Proteins of Synechococcus elongatus PCC 7942 grown in BG11 medium (rows 1–226 of 1586)

Synechococcus elongatus PCC 7942 is a model unicellular freshwater cyanobacterium. Cultures were grown photoautotrophically in the standard mineral medium BG11 and whole-cell proteins were identified and counted by tandem mass spectrometry, as part of a multi-species collection of bacterial proteomes for training deep-learning peptide sequencing.

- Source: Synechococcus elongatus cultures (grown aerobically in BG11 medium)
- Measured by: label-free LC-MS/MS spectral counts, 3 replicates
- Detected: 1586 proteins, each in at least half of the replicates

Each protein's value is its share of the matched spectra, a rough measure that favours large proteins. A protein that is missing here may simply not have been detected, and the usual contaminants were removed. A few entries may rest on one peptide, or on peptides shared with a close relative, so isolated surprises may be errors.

cpcB1 (C-phycocyanin beta subunit): 16000 ppm; cpcA1 (C-phycocyanin alpha subunit): 15000 ppm; Synpcc7942_0326 (Allophycocyanin, beta subunit): 12000 ppm; cbbL (Ribulose bisphosphate carboxylase large chain): 12000 ppm; groEL (Chaperonin GroEL): 9400 ppm; tuf (Elongation factor Tu): 6900 ppm; Synpcc7942_0327 (Allophycocyanin alpha chain): 6500 ppm; Synpcc7942_0328 (Phycobilisome core-membrane linker polypeptide): 6100 ppm; fusA (Elongation factor G): 5900 ppm; Synpcc7942_0538 (Transketolase): 5800 ppm; rpoC2 (DNA-directed RNA polymerase subunit beta'): 5700 ppm; rpoB (DNA-directed RNA polymerase subunit beta): 5500 ppm; pnp (Polyribonucleotide nucleotidyltransferase): 5500 ppm; Synpcc7942_0260 (ATPase): 5400 ppm; dnaK2 (Chaperone protein dnaK2): 4900 ppm; idiA (Iron deficiency-induced protein A): 4900 ppm; gnd (6-phosphogluconate dehydrogenase, decarboxylating): 4700 ppm; glnB (Nitrogen regulatory protein P-II): 4600 ppm; Synpcc7942_0978 (Ferredoxin--NADP reductase): 4400 ppm; Synpcc7942_2156 (Glutamine synthetase): 4200 ppm; Synpcc7942_0890 (Glutamate synthase (Ferredoxin)): 4200 ppm; Synpcc7942_0505 (D-fructose 1,6-bisphosphatase class 2/sedoheptulose 1,7-bisphosphatase): 4100 ppm; katG (Catalase-peroxidase): 3900 ppm; Synpcc7942_1050 (Phycobilisome rod linker polypeptide): 3900 ppm; rplL (Large ribosomal subunit protein bL12): 3700 ppm; cmpC (Bicarbonate transport ATP-binding protein CmpC): 3700 ppm; atpD (ATP synthase subunit beta): 3500 ppm; Synpcc7942_0700 (UspA domain-containing protein): 3500 ppm; cbbA (Fructose-bisphosphate aldolase): 3500 ppm; Synpcc7942_2030 (Phycobilisome rod-core linker polypeptide): 3500 ppm.
Synpcc7942_0794 (Membrane-associated 30 kD protein-like): 3400 ppm; Synpcc7942_2080 (Probable phosphoketolase): 3400 ppm; psbU (Photosystem II extrinsic protein U): 3300 ppm; pepA (Probable cytosol aminopeptidase): 3300 ppm; ccmM (Carboxysome assembly protein CcmM): 3300 ppm; secA (Protein translocase subunit SecA): 3300 ppm; pgi (Glucose-6-phosphate isomerase): 3300 ppm; Synpcc7942_2180 (Bacterioferritin comigratory protein): 3200 ppm; pgk (Phosphoglycerate kinase): 3200 ppm; ilvC (Ketol-acid reductoisomerase (NADP(+))): 3200 ppm; zwf (Glucose-6-phosphate 1-dehydrogenase): 3100 ppm; groL (60 kDa chaperonin): 3100 ppm; Synpcc7942_1501 (D-3-phosphoglycerate dehydrogenase): 2900 ppm; Synpcc7942_1397 (Uncharacterized protein): 2800 ppm; tpxA (Thioredoxin peroxidase): 2800 ppm; Synpcc7942_0694 (SSU ribosomal protein S1P): 2800 ppm; gap2 (Glyceraldehyde-3-phosphate dehydrogenase): 2800 ppm; Synpcc7942_0679 (RNA-binding region RNP-1): 2700 ppm; apcF (Allophycocyanin, beta subunit): 2700 ppm; rpsC (Small ribosomal subunit protein uS3): 2600 ppm; infB (Translation initiation factor IF-2): 2600 ppm; ccmK2 (Carboxysome shell protein CcmK2): 2600 ppm; Synpcc7942_0191 (Serine--glyoxylate transaminase): 2500 ppm; tig (Trigger factor): 2500 ppm; Synpcc7942_1719 (Isocitrate dehydrogenase): 2500 ppm; Synpcc7942_2071 (ATPase): 2500 ppm; Synpcc7942_1831 (IMP dehydrogenase related 2): 2500 ppm; Synpcc7942_0417 (Uncharacterized AAA domain-containing protein ycf46): 2500 ppm; Synpcc7942_0473 (NADH:flavin oxidoreductases Old Yellow Enzyme family-like): 2500 ppm; psbV (Photosystem II extrinsic protein V): 2400 ppm.
tal (Transaldolase): 2400 ppm; ileS (Isoleucine--tRNA ligase): 2400 ppm; Synpcc7942_0098 (Pyruvate kinase): 2400 ppm; Synpcc7942_0858 (Methyl-accepting chemotaxis sensory transducer with phytochrome sensor): 2400 ppm; clpB1 (Chaperone protein ClpB 1): 2400 ppm; rpoA (DNA-directed RNA polymerase subunit alpha): 2400 ppm; cmpA (Bicarbonate-binding protein CmpA): 2400 ppm; psbO (Photosystem II extrinsic protein O): 2300 ppm; Synpcc7942_0712 (C-terminal processing peptidase-2. Serine peptidase. MEROPS family S41A): 2300 ppm; guaA (GMP synthase [glutamine-hydrolyzing]): 2300 ppm; isiB (Flavodoxin): 2300 ppm; SEB0035 (DNA gyrase subunit B): 2300 ppm; rpsD (Small ribosomal subunit protein uS4): 2300 ppm; trxA (Thioredoxin 1): 2200 ppm; Synpcc7942_1434 (Uncharacterized protein): 2200 ppm; Synpcc7942_1014 (CheA signal transduction histidine kinase): 2200 ppm; Synpcc7942_0244 (Alpha-1,4 glucan phosphorylase): 2200 ppm; Synpcc7942_0711 (Carbamoyl-phosphate synthase (glutamine-hydrolyzing)): 2100 ppm; glmS (Glutamine--fructose-6-phosphate aminotransferase [isomerizing]): 2100 ppm; Synpcc7942_0304 (Plastoquinone biosynthesis coenzyme/ Coq4 family protein): 2100 ppm; nusA (Transcription termination/antitermination protein NusA): 2100 ppm; metK (S-adenosylmethionine synthase): 2100 ppm; rpsB (Small ribosomal subunit protein uS2): 2100 ppm; Synpcc7942_0878 (Ribonuclease, Rne/Rng family): 2100 ppm; Synpcc7942_0488 (Dihydroorotase): 2000 ppm; glgC (Glucose-1-phosphate adenylyltransferase): 2000 ppm; argG (Argininosuccinate synthase): 2000 ppm; atpA (ATP synthase subunit alpha): 2000 ppm; ftsH (ATP-dependent zinc metalloprotease FtsH): 2000 ppm; Synpcc7942_1908 (DUF2996 domain-containing protein): 2000 ppm.
ndhH (NAD(P)H-quinone oxidoreductase subunit H): 2000 ppm; eno (Enolase): 2000 ppm; rplA (Large ribosomal subunit protein uL1): 1900 ppm; sek0027 (SLH domain-containing protein): 1900 ppm; leuS (Leucine--tRNA ligase): 1900 ppm; Synpcc7942_1809 (Flavoprotein): 1900 ppm; rpoC1 (DNA-directed RNA polymerase subunit gamma): 1900 ppm; dxs (1-deoxy-D-xylulose-5-phosphate synthase): 1900 ppm; Synpcc7942_1015 (Methyl-accepting chemotaxis sensory transducer): 1800 ppm; Synpcc7942_0240 (Allophycocyanin alpha-B chain): 1800 ppm; cbbS (Ribulose bisphosphate carboxylase small subunit): 1800 ppm; Synpcc7942_1911 (Cold shock protein): 1800 ppm; Synpcc7942_1810 (Flavoprotein): 1800 ppm; purA (Adenylosuccinate synthetase): 1800 ppm; Synpcc7942_1259 (Arsenite-activated ATPase (ArsA)): 1800 ppm; gatB (Aspartyl/glutamyl-tRNA(Asn/Gln) amidotransferase subunit B): 1800 ppm; Synpcc7942_1198 (Dihydrolipoyl dehydrogenase): 1800 ppm; aspS (Aspartate--tRNA(Asp/Asn) ligase): 1800 ppm; Synpcc7942_1136 (PBS lyase HEAT-like repeat): 1800 ppm; rplB (Large ribosomal subunit protein uL2): 1800 ppm; Synpcc7942_1192 (TPR repeat): 1800 ppm; pheT (Phenylalanine--tRNA ligase beta subunit): 1800 ppm; Synpcc7942_1002 (Photosystem I reaction center subunit II): 1800 ppm; SEA0027 (Band 7 protein): 1700 ppm; kaiC (Circadian clock oscillator protein KaiC): 1700 ppm; ahcY (Adenosylhomocysteinase): 1700 ppm; Synpcc7942_0391 (DUF1400 domain-containing protein): 1700 ppm; gyrA (DNA gyrase subunit A): 1700 ppm; ppk (Polyphosphate kinase): 1700 ppm; Synpcc7942_1942 (Bacterioferritin comigratory protein-like): 1700 ppm.
rplD (Large ribosomal subunit protein uL4): 1700 ppm; Synpcc7942_0842 (NADPH-glutathione reductase): 1700 ppm; hemL (Glutamate-1-semialdehyde 2,1-aminomutase): 1700 ppm; tsf (Elongation factor Ts): 1700 ppm; clpB2 (Chaperone protein ClpB 2): 1700 ppm; Synpcc7942_2082 (Elongation factor EF-G): 1700 ppm; ycf48 (Photosystem II assembly protein Ycf48): 1600 ppm; Synpcc7942_0126 (Enoyl-[acyl-carrier-protein] reductase): 1600 ppm; rplJ (Large ribosomal subunit protein uL10): 1600 ppm; alaS (Alanine--tRNA ligase): 1600 ppm; Synpcc7942_2053 (Probable peptidase): 1600 ppm; Synpcc7942_2588 (3-octaprenyl-4hydroxybenzoate decarboxylase): 1600 ppm; gltX (Glutamate--tRNA ligase): 1600 ppm; rplC (Large ribosomal subunit protein uL3): 1500 ppm; Synpcc7942_2449 (1-Cys peroxiredoxin): 1500 ppm; purL (Phosphoribosylformylglycinamidine synthase subunit PurL): 1500 ppm; leuA (2-isopropylmalate synthase): 1500 ppm; glyS (Glycine--tRNA ligase beta subunit): 1500 ppm; Synpcc7942_0300 (Rod shape-determining protein MreB): 1500 ppm; proS (Proline--tRNA ligase): 1500 ppm; sat (Sulfate adenylyltransferase): 1500 ppm; Synpcc7942_0156 (Phosphoglucomutase): 1500 ppm; Synpcc7942_0788 (Glutathione S-transferase): 1500 ppm; Synpcc7942_1606 (Beta-Ig-H3/fasciclin): 1500 ppm; Synpcc7942_0684 (3-oxoacyl-[acyl-carrier-protein] reductase): 1500 ppm; ilvD (Dihydroxy-acid dehydratase): 1500 ppm; rplE (Large ribosomal subunit protein uL5): 1500 ppm; pdhA (Pyruvate dehydrogenase E1 component subunit alpha): 1500 ppm; glgB (1,4-alpha-glucan branching enzyme GlgB): 1400 ppm; Synpcc7942_2566 (Peptidyl-prolyl cis-trans isomerase): 1400 ppm.
purH (Bifunctional purine biosynthesis protein PurH): 1400 ppm; cmpR (HTH-type transcriptional activator CmpR): 1400 ppm; Synpcc7942_1139 (Uncharacterized protein): 1400 ppm; Synpcc7942_1466 (Cysteine synthase): 1400 ppm; Synpcc7942_0181 (ATPase): 1400 ppm; opcA (Putative OxPP cycle protein OpcA): 1400 ppm; dapL (LL-diaminopimelate aminotransferase): 1400 ppm; SEM0037 (ATP-binding region, ATPase-like): 1400 ppm; sodB (Superoxide dismutase [Fe]): 1400 ppm; sir (Sulfite reductase [ferredoxin]): 1400 ppm; petE (Plastocyanin): 1400 ppm; Synpcc7942_0977 (Phosphoribulokinase): 1400 ppm; moeB (MPT-synthase sulfurylase): 1400 ppm; Synpcc7942_1572 (Dehydrogenase subunit-like protein): 1400 ppm; Synpcc7942_2483 (Uncharacterized protein): 1400 ppm; Synpcc7942_1659 (Nitroreductase): 1400 ppm; Synpcc7942_0843 (Uncharacterized protein): 1400 ppm; rpsL (Small ribosomal subunit protein uS12): 1400 ppm; glgA (Glycogen synthase): 1400 ppm; chpY (CO2 hydration protein): 1400 ppm; asnS (Asparagine--tRNA ligase): 1400 ppm; ppc (Phosphoenolpyruvate carboxylase): 1300 ppm; psb28 (Photosystem II reaction center Psb28 protein): 1300 ppm; Synpcc7942_1409 (Iron transport system substrate-binding protein): 1300 ppm; Synpcc7942_0169 (Glutamate-ammonia ligase, glutamine synthetase type III): 1300 ppm; Synpcc7942_0623 (Thioredoxin reductase): 1300 ppm; ispG (4-hydroxy-3-methylbut-2-en-1-yl diphosphate synthase (ferredoxin)): 1300 ppm; hisD (Histidinol dehydrogenase): 1300 ppm; hemE (Uroporphyrinogen decarboxylase): 1300 ppm; Synpcc7942_2119 (RNA methyltransferase TrmH, group 3): 1300 ppm.
SEA0026 (Band 7 protein): 1300 ppm; Synpcc7942_0552 (UDP-N-Acetylglucosamine 2-epimerase): 1300 ppm; fbp (Fructose-1,6-bisphosphatase class 1): 1300 ppm; ppa (Inorganic pyrophosphatase): 1300 ppm; accC (Acetyl-coenzyme A carboxylase carboxyl transferase subunit alpha / biotin carboxylase): 1300 ppm; SEA0022 (Protochlorophyllide reductase): 1300 ppm; ftsZ (Cell division protein FtsZ): 1300 ppm; Synpcc7942_0653 (Peptidyl-prolyl cis-trans isomerase (Rotamase)-cyclophilin family-like): 1200 ppm; rpsE (Small ribosomal subunit protein uS5): 1200 ppm; rplW (Large ribosomal subunit protein uL23): 1200 ppm; Synpcc7942_1476 (Nitrogen regulatory protein P-II): 1200 ppm; Synpcc7942_1919 (Transcriptional regulator, XRE family): 1200 ppm; rpmB (Large ribosomal subunit protein bL28): 1200 ppm; thf1 (Protein Thf1): 1200 ppm; pheS (Phenylalanine--tRNA ligase alpha subunit): 1200 ppm; Synpcc7942_1453 (Two component transcriptional regulator, winged helix family): 1200 ppm; Synpcc7942_1289 (Putative modulator of DNA gyrase): 1200 ppm; frr (Ribosome-recycling factor): 1200 ppm; Synpcc7942_0593 (DUF3887 domain-containing protein): 1200 ppm; rpsG (Small ribosomal subunit protein uS7): 1200 ppm; murE (UDP-N-acetylmuramoyl-L-alanyl-D-glutamate--2,6-diaminopimelate ligase): 1200 ppm; thiC (Phosphomethylpyrimidine synthase): 1200 ppm; Synpcc7942_0075 (Aminopeptidase P. Metallo peptidase. MEROPS family M24B): 1200 ppm; Synpcc7942_2368 (Secretion protein HlyD): 1200 ppm; gatA (Glutamyl-tRNA(Gln) amidotransferase subunit A): 1200 ppm; Synpcc7942_1019 (4-alpha-glucanotransferase): 1200 ppm; SEC0015 (Peptidase M14, carboxypeptidase A): 1200 ppm; leuB (3-isopropylmalate dehydrogenase): 1200 ppm; Synpcc7942_2349 (Twitching motility protein): 1200 ppm; cmpD (Bicarbonate transport ATP-binding protein CmpD): 1200 ppm.
clpP3 (ATP-dependent Clp protease proteolytic subunit 3): 1200 ppm; psbB (Photosystem II CP47 reaction center protein): 1200 ppm; groES (Co-chaperonin GroES): 1200 ppm; clpR (Putative ATP-dependent Clp protease proteolytic subunit-like): 1200 ppm; rplI (Large ribosomal subunit protein bL9): 1200 ppm; rpsA (Small ribosomal subunit protein bS1): 1200 ppm; Synpcc7942_1609 (Protein splicing (Intein) site): 1200 ppm; rpsS (Small ribosomal subunit protein uS19): 1200 ppm; argS (Arginine--tRNA ligase): 1200 ppm; Synpcc7942_0682 (Uncharacterized protein): 1200 ppm; Synpcc7942_1375 (NADPH-dependent FMN reductase-like domain-containing protein): 1100 ppm; valS (Valine--tRNA ligase): 1100 ppm; hemB (Delta-aminolevulinic acid dehydratase): 1100 ppm; Synpcc7942_0808 (HAD-superfamily hydrolase subfamily IIB): 1100 ppm; rplN (Large ribosomal subunit protein uL14): 1100 ppm; rpsH (Small ribosomal subunit protein uS8): 1100 ppm.

The light-harvesting phycobilisome dominates the top, with phycocyanin and allophycocyanin subunits and several linker polypeptides, together with the Rubisco large chain. Carbon-concentrating components such as the carboxysome protein CcmM and the bicarbonate transporter subunit CmpC, and Calvin cycle enzymes, are also high.